Oryza sativa SERK2 (LRR receptor kinase SERK2)

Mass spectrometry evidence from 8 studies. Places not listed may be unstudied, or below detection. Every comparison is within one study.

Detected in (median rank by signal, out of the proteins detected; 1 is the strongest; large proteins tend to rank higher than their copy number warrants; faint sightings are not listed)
leaf (Oryza sativa with Magnaporthe oryzae)	rank 760 of 2300 (1 study)
shoot	rank 1800 of 4300 (1 study)
shoot (Oryza sativa with Rhizoctonia solani)	rank 1800 of 4300 (1 study)
leaf	rank 2900 of 6200 (5 studies, 600 to 4000)

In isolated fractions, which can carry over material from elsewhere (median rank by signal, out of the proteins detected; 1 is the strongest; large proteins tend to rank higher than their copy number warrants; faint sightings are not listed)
shoot, extracellular vesicles (Oryza sativa with Rhizoctonia solani)	rank 390 of 3300 (1 study)
leaf, plasma membrane	rank 320 of 2000 (1 study)
shoot, extracellular vesicles	rank 460 of 3900 (1 study)
leaf sheath, plasma membrane	rank 350 of 1900 (1 study)

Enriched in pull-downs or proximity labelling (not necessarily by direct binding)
pull-down from GPX1-overexpressing line vs wild type [pull-downs from native extracts of 2-week-old rice seedlings]: 3× (n=3)

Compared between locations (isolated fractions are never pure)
seed vs leaf [Oryza sativa]: 2.1× lower (n=3)